# CNTN3 (Contactin-3) in Homo sapiens

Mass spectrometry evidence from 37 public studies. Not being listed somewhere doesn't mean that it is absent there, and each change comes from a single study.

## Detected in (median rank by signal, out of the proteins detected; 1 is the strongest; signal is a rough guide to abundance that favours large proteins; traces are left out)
• blood plasma  no. 350 of 740 (4 studies, 240 to 670)
• cerebrospinal fluid  no. 550 of 1100 (10 studies, middle half 420 to 710)
• prefrontal cortex  no. 2200 of 8500 (1 study)
• pancreatic neuroendocrine neoplasm  no. 2000 of 7000 (1 study)
• COR-L24 cells  no. 3800 of 8500 (1 study)
• cerebral organoids  no. 3300 of 6100 (1 study)
• D283 Med cells  no. 4300 of 9600 (1 study)
• Flp-In T-REx 293 cells  no. 4100 of 8300 (1 study)
• cerebral cortex  no. 3800 of 6200 (2 studies, 3200 to 4300)
• dermal fibroblasts  no. 4300 of 7200 (2 studies, 2800 to 5800)
• iPSC-derived dopaminergic neurons  no. 5800 of 8800 (1 study)

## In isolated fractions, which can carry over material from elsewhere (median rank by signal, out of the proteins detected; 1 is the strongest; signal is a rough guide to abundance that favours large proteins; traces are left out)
• blood serum, depleted of abundant proteins  no. 200 of 1100 (1 study)
• blood plasma, depleted of abundant proteins  no. 430 of 2600 (2 studies, 350 to 500)
• dermal fibroblasts, extracellular matrix  no. 380 of 1400 (1 study)

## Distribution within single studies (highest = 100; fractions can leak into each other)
• COR-L24 cells 100, KYSE-270 cells 4

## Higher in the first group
• cortical organoids (IDMA medium) vs undifferentiated iPSCs [10-week cortical organoids differentiated from human induced pluripotent stem cells vs human induced pluripotent stem cells (UCLiOO017-A-1 line)]: quantified only in IDMA organoid (n=3)
• cortical organoids (BrainPhys medium) vs undifferentiated iPSCs [10-week cortical organoids differentiated from human induced pluripotent stem cells vs human induced pluripotent stem cells (UCLiOO017-A-1 line)]: quantified only in BrainPhys organoid (n=3)
• doxycycline-induced EWSR1-FLI1 knockdown vs untreated [human EW-22 Ewing sarcoma cells with doxycycline-inducible EWSR1-FLI1 shRNA]: 2.7x (n=3)
• replicative senescent vs proliferative, both ATP-supplemented [NP-40-insoluble fraction of human IMR90 lung fibroblasts]: quantified only in Senescent ATP (n=4)
• day 1 vs day 0 of neuronal differentiation [H9 human embryonic stem cells differentiating into induced neurons by NGN2 induction]: 3x (n=2)
• day 2 vs day 0 of neuronal differentiation [H9 human embryonic stem cells differentiating into induced neurons by NGN2 induction]: 4.9x (n=2)
• day 4 vs day 0 of neuronal differentiation [H9 human embryonic stem cells differentiating into induced neurons by NGN2 induction]: 17x (n=2)
• day 6 vs day 0 of neuronal differentiation [H9 human embryonic stem cells differentiating into induced neurons by NGN2 induction]: 20x (n=2); this study has 3 more such comparisons
• aging vs control [human WI-38 fibroblast cells]: 2.8x

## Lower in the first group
• conversion into adipocyte-like cells vs non-converted fibroblasts [normal human dermal fibroblasts cultured in vitro]: quantified only in Fibroblasts (n=6)
• iPSC 201B7 vs parental dermal fibroblasts [human induced pluripotent stem cells 201B7 vs human dermal fibroblasts HDF1388 in culture]: quantified only in Fibroblasts (n=3)
• 12 h after enzymatic dissociation vs undissociated monolayer [human induced pluripotent stem cell-derived retinal pigment epithelium monolayers]: 1.9x (n=3)
• 48 h after enzymatic dissociation vs undissociated monolayer [human induced pluripotent stem cell-derived retinal pigment epithelium monolayers]: 1.6x (n=3)

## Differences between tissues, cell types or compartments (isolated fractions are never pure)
• extracellular vesicles vs input CSF [Homo sapiens cerebrospinal fluid]: 3.8x lower (n=2, technical repeats)

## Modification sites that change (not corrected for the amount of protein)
• S130 and/or S133 phosphorylation (Q9P232): DYRK1A(WT)-SFB overexpression vs parental [human RPE-1 retinal pigment epithelial cells]: 2.2x lower (n=4)
• S130 and/or S133 phosphorylation (Q9P232): kinase-dead DYRK1A(K188R)-SFB vs wild-type DYRK1A-SFB overexpression [human RPE-1 retinal pigment epithelial cells]: 1.9x higher (n=4)